== Caenorhabditis elegans rbm-34 (RNA Binding Motif protein homolog) ==

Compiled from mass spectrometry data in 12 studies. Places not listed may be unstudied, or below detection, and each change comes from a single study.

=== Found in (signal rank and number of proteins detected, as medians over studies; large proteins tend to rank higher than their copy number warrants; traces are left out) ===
gonad: #520 of 2500 (1 study)
whole animal: #1500 of 5000 (3 studies, 1300 to 2400)
whole organism: #1800 of 4800 (4 studies, 1400 to 2100)
young adult: #1600 of 3000 (2 studies, 560 to 2700)

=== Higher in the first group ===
adult day 10 vs adult day 1, in single whole adult Caenorhabditis elegans worms: 1.6× (n=10)
adult day 10 vs adult day 5, in single whole adult Caenorhabditis elegans worms: 1.9× (n=10)
added Sip1 vs no added chaperone, in soluble fraction of lysate from non-synchronized hsp-17 deletion Caenorhabditis elegans heated at 37 °C: 2.7× (n=4)
added Hsp16.2 vs no added chaperone, in insoluble fraction of lysate from non-synchronized hsp-17 deletion Caenorhabditis elegans heated at 37 °C: quantified only in plus Hsp16.2 (n=4)

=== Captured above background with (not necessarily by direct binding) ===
UV-crosslinked vs non-crosslinked oligo(dT) capture, wild type, in oligo(dT) pull-downs from young adult wild-type Caenorhabditis elegans worms: 7.9× (n=2)
UV-crosslinked vs non-crosslinked oligo(dT) capture, vhl-1(ok161) mutant, in oligo(dT) pull-downs from young adult vhl-1(ok161) mutant Caenorhabditis elegans worms: 9.7× (n=2)

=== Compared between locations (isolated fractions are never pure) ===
gonad vs intestine, single-worm tissue, in Caenorhabditis elegans: 94× higher (n=6)
gonad vs intestine, tissue pooled from five worms, in Caenorhabditis elegans: 3.5× higher (n=4)
gonad vs intestine, in Caenorhabditis elegans: 42× higher (n=3)